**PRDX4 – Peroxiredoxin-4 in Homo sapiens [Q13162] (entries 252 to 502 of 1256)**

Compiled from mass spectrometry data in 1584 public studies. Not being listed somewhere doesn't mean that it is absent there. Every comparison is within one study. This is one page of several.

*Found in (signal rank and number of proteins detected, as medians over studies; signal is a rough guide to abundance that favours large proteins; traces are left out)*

* epiretinal membrane — rank 230 of 1200 (1 study)
* UM-UC-3 cells — rank 440 of 4100 (2 studies, 320 to 560)
* bladder cancer cell lines — rank 480 of 4900 (1 study)
* ML-2 cells — rank 530 of 5800 (1 study)
* brain endothelial cells — rank 640 of 8500 (1 study)
* DKFZ-BT40 cells — rank 520 of 5600 (1 study)
* MDA-MB-468 cells — rank 520 of 5600 (5 studies, 370 to 1500)
* lung endothelial cells — rank 650 of 8500 (1 study)
* lens — rank 210 of 880 (2 studies, 180 to 240)
* testis — rank 440 of 3900 (2 studies, 370 to 500)
* A431 cells — rank 550 of 6200 (4 studies, 440 to 830)
* NLF cells — rank 420 of 3600 (1 study)
* Merkel cell carcinoma xenograft tumor (Homo sapiens with Mus musculus) — rank 730 of 11000 (1 study)
* cartilage chondrocytes — rank 390 of 3100 (1 study)
* iPSC-derived cardioids — rank 480 of 4600 (1 study)
* anus — rank 360 of 2600 (1 study)
* iPSC-derived retinal pigment epithelium — rank 620 of 7600 (1 study)
* myospheres — rank 360 of 2500 (1 study)
* stem cell-derived islets — rank 490 of 4700 (1 study)
* gingival epithelial cells — rank 240 of 1100 (1 study)
* 293T cells (Homo sapiens with Severe acute respiratory syndrome coronavirus 2) — rank 630 of 7600 (1 study)
* HCC827 cells — rank 480 of 4500 (2 studies, 310 to 660)
* cortical organoids — rank 500 of 4800 (5 studies, 290 to 1400)
* HK-2 cells — rank 490 of 4600 (2 studies, 130 to 860)
* cultured cancer cells — rank 660 of 8300 (1 study)
* K562 cells — rank 560 of 5900 (24 studies, middle half 360 to 1000)
* astrocytes — rank 460 of 4000 (3 studies, 440 to 680)
* bronchial epithelial cells (Homo sapiens with Severe acute respiratory syndrome coronavirus 2) — rank 540 of 5400 (1 study)
* ERα-CALUX cells — rank 500 of 4700 (1 study)
* tear fluid — rank 380 of 2700 (6 studies, 110 to 1700)
* chorionic villi — rank 250 of 1100 (2 studies, 240 to 250)
* appendix — rank 330 of 2000 (1 study)
* vertebra bone marrow — rank 550 of 5400 (1 study)
* kidney endothelial cells — rank 680 of 8500 (1 study)
* liver metastasis — rank 620 of 7000 (1 study)
* myotubes — rank 380 of 2500 (3 studies, 260 to 520)
* BLM cells — rank 660 of 7700 (1 study)
* NCM460 cells — rank 280 of 1300 (1 study)
* ME-1 cells — rank 580 of 5800 (1 study)
* occipital artery — rank 490 of 4200 (1 study)
* colorectal cancer organoids — rank 520 of 4600 (4 studies, 190 to 2300)
* cancer-associated fibroblasts — rank 630 of 6700 (2 studies, 420 to 840)
* H460 cells — rank 530 of 4800 (2 studies, 150 to 910)
* HMEC-1 cells — rank 440 of 3300 (1 study)
* epithelial cells — rank 410 of 2900 (1 study)
* A549 cells (Homo sapiens with Human adenovirus C serotype 5) — rank 580 of 5600 (1 study)
* QH cells — rank 460 of 3500 (1 study)
* intrahepatic cholangiocarcinoma cell lines — rank 400 of 2700 (1 study)
* carotid atherosclerotic plaque — rank 430 of 3000 (2 studies, 270 to 580)
* endothelial cells — rank 400 of 2700 (2 studies, 190 to 610)
* neuroepithelial stem cells — rank 440 of 3200 (1 study)
* IMR-32 cells — rank 440 of 3200 (1 study)
* SNU-387 cells — rank 620 of 6300 (2 studies, 360 to 890)
* PeTa cells — rank 470 of 3700 (1 study)
* SKOV3-IP1 cells — rank 620 of 6300 (1 study)
* ECRF24 cells — rank 450 of 3300 (1 study)
* osteoblasts — rank 660 of 7100 (1 study)
* cartilage — rank 200 of 620 (1 study)
* NB1 cells — rank 720 of 8300 (2 studies, 99 to 1300)
* BT-474 cells — rank 600 of 5800 (4 studies, 310 to 1400)
* diffuse intrinsic pontine glioma cells — rank 400 of 2600 (1 study)
* BJ fibroblasts — rank 400 of 2500 (1 study)
* melanoma — rank 680 of 7300 (3 studies, 490 to 1100)
* olfactory neuroepithelial cells — rank 430 of 2900 (1 study)
* bronchial epithelial cells (Homo sapiens with Severe acute respiratory syndrome-related coronavirus) — rank 580 of 5400 (1 study)
* A375 cells — rank 600 of 5600 (16 studies, middle half 420 to 990)
* transplanted colon organoids — rank 540 of 4700 (1 study)
* SIG-M5 cells — rank 610 of 5800 (1 study)
* jejunal enteroids — rank 660 of 6700 (1 study)
* saliva (microbial community with Homo sapiens) — rank 280 of 1200 (2 studies, 220 to 340)
* SUM159PT cells — rank 600 of 5600 (6 studies, 270 to 4800)
* low-grade serous ovarian cancer cells — rank 470 of 3400 (1 study)
* epidermal keratinocytes — rank 440 of 2900 (3 studies, 390 to 1600)
* pericytes (Homo sapiens with Severe acute respiratory syndrome coronavirus 2) — rank 650 of 6500 (1 study)
* alveolar type 2 epithelial cells — rank 410 of 2600 (1 study)
* KMS-34 cells — rank 560 of 4700 (1 study)
* SNU-423 cells — rank 660 of 6600 (1 study)
* NCI-H929 cells — rank 750 of 8500 (1 study)
* frontal lobe — rank 440 of 3000 (1 study)
* thyroid — rank 360 of 1900 (3 studies, 67 to 800)
* TIG-3 cells — rank 670 of 6700 (1 study)
* colon organoids — rank 600 of 5400 (2 studies, 550 to 660)
* SK-MEL-147 cells — rank 740 of 8000 (1 study)
* SK-OV-3 cells — rank 520 of 3900 (5 studies, 400 to 1000)
* A549 cells (Homo sapiens with Influenza B virus) — rank 600 of 5300 (1 study)
* SW480 cells — rank 670 of 6500 (9 studies, middle half 540 to 1500)
* MCF10A cells — rank 480 of 3400 (11 studies, middle half 370 to 630)
* BeWo b30 cells — rank 530 of 4000 (1 study)
* MCF7 cells — rank 530 of 4100 (36 studies, middle half 340 to 830)
* PL-21 cells — rank 630 of 5700 (1 study)
* EOL-1 cells — rank 650 of 5900 (1 study)
* pericytes (Homo sapiens with Human immunodeficiency virus 1 with Severe acute respiratory syndrome coronavirus 2) — rank 680 of 6500 (1 study)
* prostate cancer cells — rank 570 of 4500 (4 studies, 460 to 1100)
* adipocytes — rank 520 of 3700 (2 studies, 390 to 650)
* SET-2 cells — rank 660 of 5900 (1 study)
* mobilized peripheral blood CD34+ cells — rank 780 of 8300 (1 study)
* SK-BR-3 cells — rank 640 of 5600 (3 studies, 520 to 1500)
* NCI-H2030 cells — rank 650 of 5600 (2 studies, 530 to 760)
* WM239A cells — rank 730 of 7200 (1 study)
* SD-1 cells — rank 650 of 5700 (1 study)
* fibroblasts (Homo sapiens with human cytomegalovirus) — rank 700 of 6600 (1 study)
* HFF cells infected with parasites (Toxoplasma gondii with Homo sapiens) — rank 550 of 4000 (1 study)
* SCC61 cells — rank 500 of 3300 (1 study)
* D283 Med cells — rank 860 of 9600 (1 study)
* HT-29 cells — rank 750 of 7100 (6 studies, 32 to 4200)
* SW1710 cells — rank 450 of 2500 (1 study)
* HFFF-TERT fibroblasts (Homo sapiens with Vaccinia virus) — rank 740 of 6900 (2 studies, 490 to 990)
* pelvis — rank 660 of 5400 (1 study)
* HEK293T cells (Homo sapiens with Human immunodeficiency virus 1) — rank 270 of 890 (1 study)
* HCT116 cells — rank 640 of 5100 (34 studies, middle half 480 to 1100)
* UT-7 cells — rank 680 of 5900 (1 study)
* amniotic fluid cells — rank 470 of 2700 (1 study)
* bone marrow stromal stem cells — rank 540 of 3700 (1 study)
* SK-MEL-2 cells — rank 730 of 6600 (1 study)
* DLD-1 cells — rank 580 of 4200 (8 studies, middle half 520 to 630)
* neural progenitor cells — rank 680 of 5700 (5 studies, 190 to 860)
* HFFF-TERT fibroblasts (Homo sapiens with Human betaherpesvirus 5) — rank 760 of 7000 (2 studies, 650 to 860)
* colon — rank 600 of 4300 (9 studies, middle half 580 to 890)
* BJ-5ta cells — rank 730 of 6400 (1 study)
* SKM-1 cells — rank 700 of 6000 (1 study)
* monocyte-derived macrophages — rank 600 of 4300 (9 studies, middle half 380 to 710)
* LX-2 cells — rank 780 of 7300 (2 studies, 430 to 1100)
* medulloblastoma — rank 800 of 7700 (2 studies, 580 to 1000)
* UMRC-2 cells — rank 450 of 2400 (1 study)
* NCI-H660 cells — rank 890 of 9500 (1 study)
* COR-L24 cells — rank 840 of 8500 (1 study)
* OCI-AML2 cells — rank 660 of 5200 (2 studies, 660 to 670)
* umbilical vein endothelial cells — rank 590 of 4100 (6 studies, 340 to 2600)
* aortic valve — rank 570 of 3800 (1 study)
* SK-MEL-239 cells — rank 630 of 4700 (1 study)
* WPMY-1 cells — rank 520 of 3100 (1 study)
* meningioma — rank 430 of 2100 (1 study)
* ChiPS4 cells — rank 580 of 3900 (1 study)
* AGS cells — rank 680 of 5300 (3 studies, 540 to 1200)
* lung microvascular endothelial cells — rank 640 of 4600 (1 study)
* anterior lens capsule — rank 690 of 5500 (1 study)
* OCI-AML5 cells — rank 720 of 5900 (1 study)
* VL-17A cells — rank 740 of 6100 (1 study)
* MIA PaCa-2 cells — rank 680 of 5100 (13 studies, middle half 360 to 980)
* RD cells — rank 830 of 7700 (2 studies, 330 to 1300)
* tumor pericytes — rank 710 of 5600 (1 study)
* Caki-2 cells — rank 430 of 2100 (2 studies, 420 to 450)
* 786-O cells — rank 410 of 1900 (2 studies, 380 to 450)
* UPMM3 cells — rank 540 of 3200 (1 study)
* ovary — rank 570 of 3600 (2 studies, 430 to 720)
* JJN-3 cells — rank 880 of 8400 (1 study)
* RKO cells — rank 690 of 5200 (9 studies, middle half 450 to 920)
* kidney organoids — rank 600 of 3800 (2 studies)
* skeletal muscle organoids — rank 290 of 920 (1 study)
* adrenal gland — rank 760 of 6300 (3 studies, 400 to 1500)
* VCaP cells — rank 810 of 7100 (1 study)
* pancreatic duct-like organoids — rank 690 of 5200 (2 studies, 600 to 780)
* glioblastoma cells — rank 580 of 3600 (7 studies, 250 to 1400)
* intestine — rank 470 of 2400 (2 studies, 290 to 660)
* aortic endothelial cells — rank 760 of 6100 (2 studies, 630 to 900)
* leukemic stem/progenitor cells — rank 860 of 7800 (1 study)
* BT-20 cells — rank 760 of 6000 (2 studies, 740 to 780)
* HFFF-TERT fibroblasts — rank 810 of 6900 (2 studies, 490 to 1100)
* THP-1 macrophages — rank 560 of 3200 (11 studies, middle half 430 to 700)
* Caco-2 cells (Homo sapiens with Severe acute respiratory syndrome coronavirus 2) — rank 700 of 5100 (4 studies, 400 to 1900)
* HK-2 cells (Homo sapiens with Severe acute respiratory syndrome coronavirus 2) — rank 650 of 4300 (1 study)
* duodenum — rank 360 of 1300 (2 studies, 180 to 540)
* RS4;11 cells — rank 750 of 5800 (1 study)
* LUHMES cells — rank 680 of 4700 (2 studies, 520 to 840)
* frontal cortex — rank 630 of 4100 (3 studies, 520 to 3800)
* A1847 cells — rank 650 of 4400 (1 study)
* U-87 MG cells — rank 710 of 5200 (4 studies, 460 to 1000)
* H1944 cells — rank 510 of 2700 (1 study)
* bone marrow mesenchymal progenitor cells — rank 580 of 3500 (1 study)
* ACH-3P cells — rank 500 of 2600 (1 study)
* WaGa cells (Homo sapiens with Merkel cell polyomavirus) — rank 640 of 4200 (1 study)
* MDA-MB-231 cells — rank 640 of 4100 (38 studies, middle half 400 to 840)
* intestinal organoid monolayers (Homo sapiens with microbial community) — rank 790 of 6300 (1 study)
* H441 cells — rank 870 of 7600 (3 studies, 680 to 1600)
* HGEK-16 gingival keratinocytes (Homo sapiens with Aggregatibacter aphrophilus) — rank 580 of 3300 (1 study)
* NBL-S cells — rank 630 of 3900 (1 study)
* visceral adipose tissue — rank 480 of 2300 (3 studies, 330 to 850)
* trophoblast stem cells — rank 730 of 5200 (2 studies, 540 to 920)
* HMC3 cells — rank 910 of 8100 (2 studies, 580 to 1200)
* SH-SY5Y cells — rank 860 of 7100 (15 studies, middle half 680 to 1200)
* HPNE cells — rank 520 of 2600 (2 studies, 200 to 840)
* carotid artery — rank 470 of 2200 (1 study)
* HaCaT cells (Homo sapiens with Human alphaherpesvirus 1) — rank 780 of 5800 (1 study)
* HGEK-16 gingival keratinocytes (Homo sapiens with Aggregatibacter aphrophilus with Aggregatibacter actinomycetemcomitans) — rank 590 of 3300 (1 study)
* U2OS cells — rank 720 of 5000 (19 studies, middle half 670 to 1100)
* UPMM2 cells — rank 560 of 3000 (1 study)
* HCC1937 cells — rank 660 of 4100 (1 study)
* THP-1 cells — rank 690 of 4400 (20 studies, middle half 480 to 1000)
* fibroblasts (Homo sapiens with Human betaherpesvirus 5) — rank 860 of 6900 (1 study)
* OVCAR-3 cells — rank 890 of 7300 (3 studies, 810 to 900)
* vertebra — rank 790 of 5700 (1 study)
* pancreatic tumor stroma — rank 460 of 1900 (1 study)
* PANC-1 and stellate cell co-culture — rank 490 of 2200 (1 study)
* HEL92.1.7 cells — rank 800 of 5800 (1 study)
* RPTEC/TERT1 cells — rank 600 of 3300 (2 studies, 450 to 750)
* prostate — rank 530 of 2500 (3 studies, 48 to 560)
* C3A cells — rank 620 of 3400 (1 study)
* ovarian carcinoma — rank 700 of 4400 (1 study)
* AML cells — rank 800 of 5800 (4 studies, 160 to 3100)
* macrophages — rank 630 of 3600 (2 studies, 620 to 650)
* fibroblastic foci — rank 470 of 2000 (2 studies, 170 to 760)
* T24 cells — rank 690 of 4400 (4 studies, 410 to 2000)
* MKN cells — rank 500 of 2200 (1 study)
* Huh1 cells — rank 810 of 5900 (2 studies, 410 to 1200)
* ARPE-19 cells — rank 860 of 6600 (2 studies, 710 to 1000)
* PANC-1 cells — rank 650 of 3800 (10 studies, middle half 500 to 770)
* melanoma tumor — rank 550 of 2700 (1 study)
* RT-112 cells — rank 540 of 2600 (2 studies, 480 to 600)
* prostate tumor orthograft (Homo sapiens with Mus musculus) — rank 580 of 3000 (1 study)
* podocytes — rank 530 of 2400 (1 study)
* LGG275 astrocytoma cells — rank 780 of 5300 (1 study)
* Caco-2 cells — rank 720 of 4500 (7 studies, 170 to 1600)
* breast tumor — rank 610 of 3200 (9 studies, middle half 520 to 760)
* NB4 cells — rank 760 of 4900 (2 studies, 410 to 1100)
* SW48 cells — rank 630 of 3400 (1 study)
* placenta — rank 430 of 1600 (3 studies, 160 to 500)
* CD34+ bone marrow cells — rank 690 of 4100 (1 study)
* oral squamous cell carcinoma — rank 730 of 4600 (1 study)
* pluripotent stem cell-derived neurons — rank 690 of 4100 (1 study)
* JSQ-3 cells — rank 620 of 3300 (1 study)
* A431/CCKBR cells — rank 650 of 3500 (1 study)
* liver microtissues — rank 400 of 1300 (1 study)
* AC16 cells — rank 880 of 6500 (2 studies, 730 to 1000)
* colorectal adenoma — rank 790 of 5200 (2 studies, 440 to 1100)
* cardiac microtissue — rank 630 of 3300 (1 study)
* intestinal epithelial cell monolayers — rank 810 of 5500 (1 study)
* naive pluripotent stem cells — rank 720 of 4300 (1 study)
* epithelium overlying fibroblastic foci — rank 550 of 2500 (1 study)
* OE33 cells — rank 740 of 4600 (2 studies, 690 to 800)
* SK-HEP-1 cells — rank 670 of 3600 (1 study)
* MEG-01 cells — rank 950 of 7300 (2 studies, 780 to 1100)
* intracellular in epithelial cells (Pseudomonas aeruginosa with Homo sapiens) — rank 720 of 4200 (1 study)
* LS174T cells — rank 770 of 4700 (2 studies, 520 to 1000)
* HGEK-16 gingival keratinocytes (Homo sapiens with Aggregatibacter actinomycetemcomitans) — rank 640 of 3300 (1 study)
* honeycomb cyst airway — rank 670 of 3500 (1 study)
* HGEK-16 gingival keratinocytes — rank 620 of 3100 (1 study)
* LOUCY cells — rank 680 of 3600 (1 study)
* valve interstitial cells — rank 990 of 7600 (1 study)
* ileum — rank 680 of 3500 (1 study)
* HBEC3-KT cells — rank 780 of 4600 (1 study)
* C-33 A cells — rank 420 of 1400 (1 study)
* Hep3B2.1-7 cells — rank 930 of 6600 (1 study)
* jejunal mucosa — rank 920 of 6400 (1 study)
* MRC-5 cells — rank 690 of 3600 (2 studies, 120 to 1300)
* double-positive cells — rank 870 of 5800 (1 study)
* SiHa cells (Homo sapiens with Human papillomavirus type 16) — rank 720 of 3900 (1 study)
* aortic smooth muscle cells — rank 840 of 5300 (1 study)
* medulloblastoma tumor — rank 1100 of 8300 (1 study)
* infrarenal aorta — rank 560 of 2300 (1 study)
* RMG-1 cells — rank 590 of 2500 (1 study)
* AMO-1 cells — rank 730 of 3900 (2 studies, 300 to 1200)